# F54D1.6 (Uncharacterized protein F54D1.6), Caenorhabditis elegans [Q20762]

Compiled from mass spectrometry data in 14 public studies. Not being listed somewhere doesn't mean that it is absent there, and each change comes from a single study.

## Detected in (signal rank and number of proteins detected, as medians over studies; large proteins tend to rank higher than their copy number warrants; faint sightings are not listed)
- whole animal — rank 1700 of 5500 (2 studies, 1600 to 1800)
- dauer larva — rank 1300 of 3100 (1 study)
- L4 larva — rank 1900 of 6000 (1 study)
- young adult — rank 1800 of 5200 (2 studies, 1700 to 1900)
- whole body — rank 2000 of 5100 (3 studies, 1900 to 3200)
- larva — rank 1800 of 3300 (1 study)
- whole organism — rank 2400 of 4500 (3 studies, 1500 to 2900)

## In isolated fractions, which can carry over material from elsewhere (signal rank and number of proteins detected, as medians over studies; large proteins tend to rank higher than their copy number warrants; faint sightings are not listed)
- L4 larva, mitochondria — rank 1700 of 5900 (1 study)

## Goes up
- day 6 vs day 0, wild type [insoluble protein aggregates from Caenorhabditis elegans]: 3-fold (n=3)
- day 15 vs day 1 of adulthood, wild type [whole adult C. elegans worms]: 1.8-fold (n=4)
- adult day 12 vs adult day 2, both control RNAi [whole adult Caenorhabditis elegans worms fed E. coli HT115]: 1.5-fold (n=5)

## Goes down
- day 5 vs day 1 of adulthood, wild type [whole adult C. elegans worms]: 1.6-fold (n=4)

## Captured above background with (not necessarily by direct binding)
- SUTU-7::TurboID pull-down vs SEC-61.B TurboID control [streptavidin pull-downs of biotinylated proteins from whole L4/young adult Caenorhabditis elegans MP3 strain]: 3.5-fold (n=3)
- SUTU-7::TurboID pull-down in maco-1 mutant vs SEC-61.B TurboID control [streptavidin pull-downs of biotinylated proteins from whole L4/young adult Caenorhabditis elegans MP3 strain]: 3.8-fold (n=3)